Title: Arabidopsis thaliana GAPCP1 (Glyceraldehyde-3-phosphate dehydrogenase GAPCP1, chloroplastic) [Q9SAJ6]

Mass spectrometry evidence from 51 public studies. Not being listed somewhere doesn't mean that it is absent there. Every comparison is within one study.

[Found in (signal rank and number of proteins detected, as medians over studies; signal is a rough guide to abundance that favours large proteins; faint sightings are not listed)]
root — no. 180 of 4800 (7 studies, 17 to 1100)
mature pollen — no. 240 of 3700 (1 study)
cell suspension culture — no. 370 of 4800 (1 study)
cultured cells — no. 400 of 3500 (3 studies, 400 to 440)
seedling — no. 680 of 3800 (16 studies, middle half 480 to 970)
rosette — no. 1200 of 3800 (3 studies, 16 to 3100)
seedling (Arabidopsis thaliana with Actinacidiphila cocklensis) — no. 990 of 2400 (1 study)
seed — no. 1800 of 7800 (1 study)
whole plant — no. 1500 of 4800 (4 studies, 590 to 3900)
seedling (Arabidopsis thaliana with Actinacidiphila bryophytorum) — no. 1200 of 2400 (1 study)
shoot — no. 1600 of 4400 (5 studies, 120 to 2800)
leaf — no. 1900 of 3200 (3 studies, 1700 to 2400)
dry seed — no. 1800 of 2800 (1 study)

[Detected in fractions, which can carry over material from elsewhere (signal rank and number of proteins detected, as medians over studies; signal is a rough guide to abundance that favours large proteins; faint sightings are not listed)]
seedling, culture medium — no. 26 of 140 (1 study)
hypocotyl, cytosol — no. 200 of 2900 (1 study)
cell suspension culture, soluble fraction — no. 530 of 6000 (1 study)
cotyledon, soluble fraction — no. 420 of 1800 (1 study)

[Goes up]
YFP-AFP2 overexpression vs dwa1 dwa2 double mutant, both in dwa1 dwa2 background, in dry seeds of Arabidopsis thaliana: 5-fold (n=3)
26 h vs 6 h after imbibition, in seeds of Arabidopsis thaliana Col-0: 5.5-fold (n=3)
150 mM NaCl for 2 days vs untreated, in Col-0, in seedlings of Arabidopsis thaliana Col-0: 1.8-fold (n=3)
rof1 rof2 double mutant vs wild type, both at 22 °C, in rof1 rof2 double mutant Arabidopsis thaliana seedlings vs wild-type Arabidopsis thaliana seedlings: 1.6-fold (n=3)
nitrogen starvation vs control with nitrogen, in Arabidopsis thaliana Col-0 plants: 1.8-fold (n=4)
nitrogen starvation vs control with nitrogen, in atg5 knockout, in Arabidopsis thaliana plants: 1.5-fold (n=4)

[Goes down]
cold (5 °C, 7 days) in the dark vs 20 °C at standard light, both with dexamethasone, in leaves of hydroponically grown Arabidopsis thaliana Col-0 wild-type plants: 2.3-fold
Cvi-0 vs Col-0, imbibed seeds, monosomal fraction, in seeds of Arabidopsis thaliana accession Cvi-0 vs seeds of Arabidopsis thaliana accession Col-0: 3.2-fold (n=3)
24 h white light vs 0 h (etiolated), in whole seedlings of Arabidopsis thaliana Col-0 grown 3 days in the dark: 1.6-fold (n=3)
72 h white light vs 0 h (etiolated), in whole seedlings of Arabidopsis thaliana Col-0 grown 3 days in the dark: 1.8-fold (n=3)
96 h white light vs 0 h (etiolated), in whole seedlings of Arabidopsis thaliana Col-0 grown 3 days in the dark: 2.1-fold (n=3)
snap33-1 mutant vs wild type, in 12-day-old Arabidopsis thaliana seedlings: 1.6-fold (n=3)

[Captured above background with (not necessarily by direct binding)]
M1-linked tetraubiquitin pull-down vs monoubiquitin, in pull-downs from leaves of four-week-old Arabidopsis thaliana plants 24 h after inoculation with Pseudomonas syringae pv. maculicola ES4326: 2.9-fold (n=3)
M1-linked tetraubiquitin pull-down vs monoubiquitin, in pull-downs from leaves of four-week-old Arabidopsis thaliana plants 24 h after spraying with 0.5 mM salicylic acid: quantified only in M1 chains (n=3)
GAPCP1-GFP pull-down vs GFP alone, in anti-GFP pull-downs of granule-enriched lysate from Arabidopsis thaliana seedlings grown in liquid culture at room temperature: 700-fold (n=4)